Macaca mulatta PSD3 (PH and SEC7 domain-containing protein 3 isoform b)

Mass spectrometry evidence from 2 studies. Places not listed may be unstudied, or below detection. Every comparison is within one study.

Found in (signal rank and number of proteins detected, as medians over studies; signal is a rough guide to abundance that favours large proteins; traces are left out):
supramarginal gyrus: #620 of 6200 (1 study)
frontal pole: #630 of 6000 (1 study)
superior temporal gyrus: #700 of 6000 (1 study)
dorsolateral prefrontal cortex: #340 of 1100 (1 study)
hippocampus: #790 of 5800 (1 study)
entorhinal cortex: #410 of 1300 (1 study)
primary visual cortex: #810 of 1200 (1 study)
hypothalamus: #2700 of 6100 (1 study)
pituitary gland: #3700 of 7200 (1 study)
adrenal gland: #4000 of 7100 (1 study)